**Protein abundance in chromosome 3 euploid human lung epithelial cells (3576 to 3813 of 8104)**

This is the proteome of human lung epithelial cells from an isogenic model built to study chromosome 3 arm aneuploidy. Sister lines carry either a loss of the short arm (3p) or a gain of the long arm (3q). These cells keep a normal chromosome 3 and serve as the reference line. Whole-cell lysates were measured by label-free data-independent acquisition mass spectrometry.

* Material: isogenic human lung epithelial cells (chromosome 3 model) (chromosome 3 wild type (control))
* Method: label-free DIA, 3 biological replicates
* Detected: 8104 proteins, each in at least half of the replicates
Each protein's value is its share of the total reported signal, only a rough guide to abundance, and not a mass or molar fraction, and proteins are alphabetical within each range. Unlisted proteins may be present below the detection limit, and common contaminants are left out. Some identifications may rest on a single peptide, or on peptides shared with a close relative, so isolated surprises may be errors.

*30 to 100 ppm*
* 3-ketoacyl-CoA thiolase, mitochondrial (ACAA2)
* Disintegrin and metalloproteinase domain-containing protein 15 (ADAM15)
* Afadin (AFDN)
* Aftiphilin (AFTPH)
* Protein argonaute-2 (AGO2)
* Axin interactor, dorsalization-associated protein (AIDA)
* A-kinase anchor protein 8 (AKAP8)
* Chitobiosyldiphosphodolichol beta-mannosyltransferase (ALG1)
* Dolichyl pyrophosphate Man9GlcNAc2 alpha-1,3-glucosyltransferase (ALG6)
* AMP deaminase 2 (AMPD2)
* Anaphase-promoting complex subunit 7 (ANAPC7)
* Apolipoprotein L2 (APOL2)
* Aprataxin (APTX)
* Arf-GAP with Rho-GAP domain, ANK repeat and PH domain-containing protein 1 (ARAP1)
* ADP-ribosylation factor GTPase-activating protein 3 (ARFGAP3)
* Rho GTPase-activating protein 17 (ARHGAP17)
* E3 ubiquitin-protein ligase ARIH1 (ARIH1)
* ADP-ribosylation factor-like protein 6-interacting protein 4 (ARL6IP4)
* Damage-control phosphatase ARMT1 (ARMT1)
* Cysteine protease ATG4B (ATG4B)
* V-type proton ATPase subunit F (ATP6V1F)
* BAG family molecular chaperone regulator 5 (BAG5)
* B-cell lymphoma/leukemia 10 (BCL10)
* Bisphosphoglycerate mutase (BPGM)
* UPF0598 protein C8orf82 (C8orf82)
* F-actin-uncapping protein LRRC16A (CARMIL1)
* Caspase-3 (CASP3)
* Cyclin-H (CCNH)
* Vacuolar fusion protein CCZ1 homolog B (CCZ1B)
* Cyclin-dependent kinase 12 (CDK12)
* Cyclin-dependent kinase 5 (CDK5)
* Cyclin-dependent kinase inhibitor 1 (CDKN1A)
* Centrosomal protein of 131 kDa (CEP131)
* Cilia- and flagella-associated protein 298 (CFAP298)
* Small ribosomal subunit protein mS37 (CHCHD1)
* Cyclin-dependent kinases regulatory subunit 2 (CKS2)
* CLIP-associating protein 2 (CLASP2)
* H(+)/Cl(-) exchange transporter 7 (CLCN7)
* Polyribonucleotide 5'-hydroxyl-kinase Clp1 (CLP1)
* Mitochondrial disaggregase (CLPB)
* Protein canopy homolog 3 (CNPY3)
* Conserved oligomeric Golgi complex subunit 5 (COG5)
* COMM domain-containing protein 1 (COMMD1)
* COMM domain-containing protein 3 (COMMD3)
* COMM domain-containing protein 8 (COMMD8)
* COMM domain-containing protein 9 (COMMD9)
* Ubiquinone biosynthesis protein COQ9, mitochondrial (COQ9)
* Protein disulfide isomerase CRELD2 (CRELD2)
* Cysteine-rich PDZ-binding protein (CRIPT)
* CTD small phosphatase-like protein 2 (CTDSPL2)
* Protein CUSTOS (CUSTOS)
* Spliceosome-associated protein CWC27 homolog (CWC27)
* DCN1-like protein 4 (DCUN1D4)
* Probable ATP-dependent RNA helicase DDX60 (DDX60)
* Dehydrogenase/reductase SDR family member 2, mitochondrial (DHRS2)
* Probable ATP-dependent RNA helicase DHX37 (DHX37)
* DNL-type zinc finger protein (DNLZ)
* Dynamin-binding protein (DNMBP)
* Deoxynucleotidyltransferase terminal-interacting protein 1 (DNTTIP1)
* ECE2
* Enhancer of mRNA-decapping protein 3 (EDC3)
* Polycomb protein EED (EED)
* Elongin-A (ELOA)
* Elongator complex protein 2 (ELP2)
* ER membrane protein complex subunit 10 (EMC10)
* EGF domain-specific O-linked N-acetylglucosamine transferase (EOGT)
* Epsin-1 (EPN1)
* Exocyst complex component 3 (EXOC3)
* Protein FAM91A1 (FAM91A1)
* FAST kinase domain-containing protein 5, mitochondrial (FASTKD5)
* Formin-like protein 2 (FMNL2)
* UAP56-interacting factor (FYTTD1)
* Golgi apparatus protein 1 (GLG1)
* Guanine nucleotide-binding protein G(i) subunit alpha-1 (GNAI1)
* Guanine nucleotide-binding protein-like 3-like protein (GNL3L)
* Golgin subfamily A member 3 (GOLGA3)
* GPN-loop GTPase 1 (GPN1)
* GSK3B-interacting protein (GSKIP)
* Histone H2AX (H2AX)
* Hepatoma-derived growth factor-related protein 3 (HDGFL3)
* HEAT repeat-containing protein 5A (HEATR5A)
* HEAT repeat-containing protein 6 (HEATR6)
* HIG1 domain family member 2A, mitochondrial (HIGD2A)
* Hydroxymethylglutaryl-CoA lyase, mitochondrial (HMGCL)
* Serine protease HTRA2, mitochondrial (HTRA2)
* Intraflagellar transport protein 25 homolog (IFT25)
* Integrator complex subunit 1 (INTS1)
* Integrator complex subunit 9 (INTS9)
* Importin-8 (IPO8)
* Interferon regulatory factor 2-binding protein 1 (IRF2BP1)
* Interferon regulatory factor 2-binding protein 2 (IRF2BP2)
* Integrin alpha-2 (ITGA2)
* Bifunctional arginine demethylase and lysyl-hydroxylase JMJD6 (JMJD6)
* 3-ketodihydrosphingosine reductase (KDSR)
* Kynureninase (KYNU)
* Ragulator complex protein LAMTOR4 (LAMTOR4)
* Lipoyl synthase, mitochondrial (LIAS)
* Lethal(2) giant larvae protein homolog 1 (LLGL1)
* Lysophospholipid acyltransferase 5 (LPCAT3)
* Volume-regulated anion channel subunit LRRC8D (LRRC8D)
* LYR motif-containing protein 2 (LYRM2)
* Microtubule-associated protein 1S (MAP1S)
* Mitogen-activated protein kinase kinase kinase 1 (MAP3K1)
* Mitogen-activated protein kinase 9 (MAPK9)
* MAP/microtubule affinity-regulating kinase 3 (MARK3)
* Protein max (MAX)
* Chromatin modification-related protein MEAF6 (MEAF6)
* Mediator of RNA polymerase II transcription subunit 17 (MED17)
* Mediator of RNA polymerase II transcription subunit 18 (MED18)
* Mediator of RNA polymerase II transcription subunit 30 (MED30)
* Mitochondrial genome maintenance exonuclease 1 (MGME1)
* Mixed lineage kinase domain-like protein (MLKL)
* CDK-activating kinase assembly factor MAT1 (MNAT1)
* MRG/MORF4L-binding protein (MRGBP)
* Cytochrome c oxidase subunit 1 (MT-CO1)
* Mitochondrial amidoxime reducing component 2 (MTARC2)
* Poly(A) RNA polymerase, mitochondrial (MTPAP)
* Unconventional myosin-XVIIIa (MYO18A)
* N-alpha-acetyltransferase 20 (NAA20)
* Glutamine-dependent NAD(+) synthetase (NADSYN1)
* Condensin-2 complex subunit G2 (NCAPG2)
* Nuclear cap-binding protein subunit 3 (NCBP3)
* Kinetochore protein NDC80 homolog (NDC80)
* NADH dehydrogenase [ubiquinone] 1 alpha subcomplex subunit 2 (NDUFA2)
* NADH dehydrogenase [ubiquinone] iron-sulfur protein 6, mitochondrial (NDUFS6)
* Neuroguidin (NGDN)
* NHS-like protein 3 (NHSL3)
* NF-kappa-B-repressing factor (NKRF)
* Nucleoside diphosphate kinase 3 (NME3)
* Nucleolar protein 12 (NOL12)
* Neuroplastin (NPTN)
* 5-cytosine rRNA methyltransferase NSUN4 (NSUN4)
* NAD-capped RNA hydrolase NUDT12 (NUDT12)
* Acyl-coenzyme A diphosphatase NUDT19 (NUDT19)
* Nucleolar and spindle-associated protein 1 (NUSAP1)
* 2'-5'-oligoadenylate synthase 2 (OAS2)
* 2'-5'-oligoadenylate synthase-like protein (OASL)
* Protein OS-9 (OS9)
* Oxysterol-binding protein-related protein 11 (OSBPL11)
* Mitochondrial inner membrane protein OXA1L (OXA1L)
* Protein PAT1 homolog 1 (PATL1)
* Protein polybromo-1 (PBRM1)
* mRNA (2'-O-methyladenosine-N(6)-)-methyltransferase (PCIF1)
* Prenylcysteine oxidase 1-like (PCYOX1L)
* Peroxisomal membrane protein 11B (PEX11B)
* PHD finger protein 10 (PHF10)
* PHD finger protein 14 (PHF14)
* Type 1 phosphatidylinositol 4,5-bisphosphate 4-phosphatase (PIP4P1)
* Phosphatidylserine decarboxylase proenzyme, mitochondrial (PISD)
* Pleckstrin homology domain-containing family A member 1 (PLEKHA1)
* Polyamine-modulated factor 1 (PMF1)
* Bifunctional polynucleotide phosphatase/kinase (PNKP)
* Podocalyxin (PODXL)
* DNA polymerase delta subunit 2 (POLD2)
* DNA-directed RNA polymerase III subunit RPC1 (POLR3A)
* DNA-directed RNA polymerase III subunit RPC6 (POLR3F)
* Protein O-linked-mannose beta-1,4-N-acetylglucosaminyltransferase 2 (POMGNT2)
* Ribonucleases P/MRP protein subunit POP1 (POP1)
* Protein phosphatase 1B (PPM1B)
* Serine/threonine-protein phosphatase 2A 56 kDa regulatory subunit epsilon isoform (PPP2R5E)
* Focal adhesion kinase 1 (PTK2)
* Uncharacterized protein FLJ45252 (Q6ZSR9)
* Queuosine 5'-phosphate N-glycosylase/hydrolase (QNG1)
* Glutamyl-tRNA(Gln) amidotransferase subunit A, mitochondrial (QRSL1)
* Ras-related protein Rab-23 (RAB23)
* Ras-related protein Rab-38 (RAB38)
* GEL complex subunit OPTI (RAB5IF)
* RAF proto-oncogene serine/threonine-protein kinase (RAF1)
* Ras-associated and pleckstrin homology domains-containing protein 1 (RAPH1)
* Probable arginine--tRNA ligase, mitochondrial (RARS2)
* Ras GTPase-activating protein 1 (RASA1)
* Retinol dehydrogenase 13 (RDH13)
* Receptor expression-enhancing protein 4 (REEP4)
* RalBP1-associated Eps domain-containing protein 1 (REPS1)
* Mitochondrial Rho GTPase 1 (RHOT1)
* E3 ubiquitin-protein ligase RING1 (RING1)
* Ribosomal oxygenase 2 (RIOX2)
* Regulator of MON1-CCZ1 complex (RMC1)
* Protein XRP2 (RP2)
* Active regulator of SIRT1 (RPS19BP1)
* Arginine/serine-rich coiled-coil protein 2 (RSRC2)
* Rhotekin (RTKN)
* Protein sel-1 homolog 1 (SEL1L)
* Histone-lysine N-methyltransferase SETDB1 (SETDB1)
* Endophilin-B2 (SH3GLB2)
* Solute carrier family 12 member 4 (SLC12A4)
* Mitochondrial thiamine pyrophosphate carrier (SLC25A19)
* Sodium-dependent multivitamin transporter (SLC5A6)
* Schlafen family member 11 (SLFN11)
* Pre-mRNA-splicing factor SLU7 (SLU7)
* Stromal membrane-associated protein 2 (SMAP2)
* Son of sevenless homolog 1 (SOS1)
* Squalene monooxygenase (SQLE)
* Signal transducing adapter molecule 2 (STAM2)
* STE20/SPS1-related proline-alanine-rich protein kinase (STK39)
* Syntaxin-5 (STX5)
* SURP and G-patch domain-containing protein 2 (SUGP2)
* Nesprin-2 (SYNE2)
* Synaptojanin-2 (SYNJ2)
* Transforming acidic coiled-coil-containing protein 2 (TACC2)
* TBC1 domain family member 4 (TBC1D4)
* Transducin-like enhancer protein 1 (TLE1)
* Transmembrane emp24 domain-containing protein 1 (TMED1)
* Protein TMED8 (TMED8)
* Transmembrane protein 106B (TMEM106B)
* Transmembrane protein 41A (TMEM41A)
* TOM1-like protein 1 (TOM1L1)
* Tripartite motif-containing protein 5 (TRIM5)
* tRNA (guanine(37)-N(1))-methyltransferase (TRMT5)
* Tetratricopeptide repeat protein 27 (TTC27)
* TELO2-interacting protein 1 homolog (TTI1)
* Gamma-tubulin complex component 4 (TUBGCP4)
* Ubiquitin-associated and SH3 domain-containing protein B (UBASH3B)
* Ubiquitin-conjugating enzyme E2 D1 (UBE2D1)
* (E3-independent) E2 ubiquitin-conjugating enzyme (UBE2O)
* Ubiquitin conjugation factor E4 B (UBE4B)
* E3 ubiquitin-protein ligase UHRF2 (UHRF2)
* Ubiquitin carboxyl-terminal hydrolase 24 (USP24)
* Guanine nucleotide exchange factor VAV2 (VAV2)
* Intermembrane lipid transfer protein VPS13C (VPS13C)
* Vacuolar protein sorting-associated protein 18 homolog (VPS18)
* Vacuolar protein sorting-associated protein 26B (VPS26B)
* Vacuolar protein-sorting-associated protein 36 (VPS36)
* von Willebrand factor A domain-containing protein 8 (VWA8)
* Putative WAS protein family homolog 3 (WASH3P)
* WASH complex subunit 3 (WASHC3)
* WD repeat-containing protein 44 (WDR44)
* WD repeat-containing protein 47 (WDR47)
* WD repeat-containing protein 70 (WDR70)
* Protein YIF1B (YIF1B)
* Protein YIPF4 (YIPF4)
* Splicing factor YJU2 (YJU2)
* Threonylcarbamoyl-AMP synthase (YRDC)
* YTH domain-containing protein 1 (YTHDC1)
* Zinc finger CCHC domain-containing protein 10 (ZCCHC10)
* Zinc finger FYVE domain-containing protein 16 (ZFYVE16)
* Zinc finger protein with KRAB and SCAN domains 8 (ZKSCAN8)
* Zinc finger protein 830 (ZNF830)